# Neurospora crassa NCU02203, RING-type E3 ubiquitin transferase

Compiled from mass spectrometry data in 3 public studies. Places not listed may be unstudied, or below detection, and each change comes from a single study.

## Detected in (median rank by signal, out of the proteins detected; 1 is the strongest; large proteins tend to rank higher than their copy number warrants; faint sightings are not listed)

mycelium: rank 490 of 3600 (1 study)
conidia: rank 760 of 3600 (1 study)
cultured cells: rank 1800 of 3200 (2 studies)